Title: recC, RecBCD enzyme subunit RecC, Escherichia coli

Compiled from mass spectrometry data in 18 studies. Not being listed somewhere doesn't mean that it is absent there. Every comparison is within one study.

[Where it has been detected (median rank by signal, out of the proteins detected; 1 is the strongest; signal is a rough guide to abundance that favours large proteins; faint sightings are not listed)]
- cultured cells (Escherichia coli with Escherichia virus T7)  #1200 of 2700 (1 study)
- cultured cells  #1200 of 2000 (15 studies, middle half 1000 to 1300)

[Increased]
- 90 min outgrowth vs stationary phase (0 min) — Escherichia coli K-12 cells growing in LB — 2.6-fold (n=2)
- lon E240K suppressor vs rnpA49 parent, both at 40 C — Escherichia coli K-12 MG1655 cultures — 1.3-fold (n=2)

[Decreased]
- periplasmic hGH production (DsbA signal peptide) vs empty vector — Escherichia coli W3110 Δrha cells carrying a rhamnose-inducible expression vector, grown in LB — quantified only in empty vector (n=3)
- periplasmic hGH production (Hbp signal peptide) vs empty vector — Escherichia coli W3110 Δrha cells carrying a rhamnose-inducible expression vector, grown in LB — 3.7-fold (n=3)
- miaA deletion vs wild type — extraintestinal pathogenic Escherichia coli strain UTI89 grown in LB to mid-log phase — 1.8-fold (n=3)